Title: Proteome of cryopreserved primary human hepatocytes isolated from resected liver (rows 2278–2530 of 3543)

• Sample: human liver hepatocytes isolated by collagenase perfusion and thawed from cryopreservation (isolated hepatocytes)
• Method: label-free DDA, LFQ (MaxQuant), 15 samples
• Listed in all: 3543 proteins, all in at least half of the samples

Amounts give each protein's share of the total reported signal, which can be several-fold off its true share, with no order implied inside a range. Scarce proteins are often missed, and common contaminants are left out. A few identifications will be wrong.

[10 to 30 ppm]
• ABCB4
• ABCB6
• ABCF3
• ABRACL
• ACTR1B
• AGPAT5
• AKT1
• ANXA13
• APOO
• ARAF
• ARFIP1
• ARHGEF40
• ATL2
• ATP6V1C1
• ATP6V1G1
• ATXN2
• AUP1
• BAIAP2
• BCAM
• BLMH
• BRI3BP
• BTD
• C1R
• CAD
• CARM1
• CASP6
• CBX3
• CD63
• CDO1
• CEACAM1
• CENPV
• CERS4
• CES3
• CFI
• CHCHD6
• CIAO1
• CIAO2A
• CIDEB
• CKAP5
• CLDN1
• CNOT1
• COL6A1
• COMMD9
• COMTD1
• COPS5
• COPS6
• COQ3
• COQ7
• COX17
• COX20
• CPSF1
• CPVL
• CRTAP
• CSNK2A1/CSNK2A3
• CTNNBL1
• CTSF
• CUL2
• CUL4B
• CXADR
• CYP4F22
• DAZAP1
• DCAKD
• DENR
• DHRSX
• DHX30
• DMAC2L
• DNAJC13
• DOLPP1
• DPYSL2
• EEF1E1
• EFHD2
• EHBP1
• EIF2A
• EIF2AK2
• EIF2B5
• ELOVL5
• ENOPH1
• ENSA
• ESRP2
• EXOC4
• F11R
• FAM8A1
• FBLL1
• FGL1
• FHIP2A
• FXR1
• FYCO1
• G3BP2
• GAK
• GAPVD1
• GBF1
• GMDS
• GMPS
• GNB1
• GOLGB1
• GOSR1
• GPT2
• GRAMD4
• GRB2
• HAX1
• HECTD3
• HERC4
• HGS
• HIGD1A
• HMGB3
• HNRNPLL
• HOOK1
• HPCAL1/HPCA
• HSBP1
• IMPA1
• ITPA
• KDELR2/KDELR1
• KGD4
• KPNA6
• KYAT3
• LAMA5
• LARP4
• LETMD1
• LIN7C
• LPGAT1
• LSM2
• LSM6
• LSM8
• LUC7L3
• MAN1A1
• MAP1S
• MAPK14
• MAPRE2
• MARCHF5
• MARS2
• MCAT
• MDP1
• ME1
• MECP2
• METAP1
• MICOS10
• MMS19
• MPO
• MRPL11
• MRPL23
• MRPL38
• MRPL44
• MRPS16
• MRPS27
• MTM1
• MYD88
• MYG1
• MYO1E
• MYO7A
• MYORG
• NAE1
• NENF
• NT5C
• NUP155
• NUP205
• OARD1
• ODAD4
• OMA1
• OPTN
• OSTC
• OXA1L
• P4HA1
• PAIP1
• PANK1
• PBDC1
• PEX11A
• PEX5
• PEX6
• PFDN2
• PFDN6
• PI4KA
• PKM
• PLD3
• PPAT
• PPFIBP1
• PPP2R5D
• PPP6R3
• PRMT1
• PSMD9
• PTRHD1
• PYCR3
• PZP
• RAB27A
• RALA
• RHOG
• RHOT1
• RMND1
• RNF185
• RPL39P5/RPL39
• SAA4
• SAE1
• SAP18
• SART3
• SCD
• SDF2L1
• SEC16B
• SEC62
• SELENOF
• SELENOI
• SLC13A5
• SLC25A16
• SLC25A46
• SLC30A1
• SLC35F6
• SLC43A1
• SLC67A1
• SLK
• SMS
• SNRNP40
• SRSF5
• STARD5
• STAT5B/STAT5A
• STXBP3
• SUGCT
• SULT1A4/SULT1A3
• SUN2
• SYPL1
• TBC1D15
• TBCB
• THYN1
• TIMMDC1
• TMEM11
• TMEM192
• TMEM70
• TMUB1
• TNPO3
• TOR1A
• TRA2B
• TRIR
• TSNAX
• TTPAL
• TXLNA
• U2SURP
• UBA2
• UBE2M
• UBE2V2
• UBXN1
• UFD1
• UNC45A
• UQCRH/UQCRHL
• VAC14
• VARS2
• VKORC1
• VNN1
• VPS26B
• VPS35L
• VPS36
• WASHC2A/WASHC2C
• WDR77
• WNK1
• WNK3
• YIF1A
• ZFR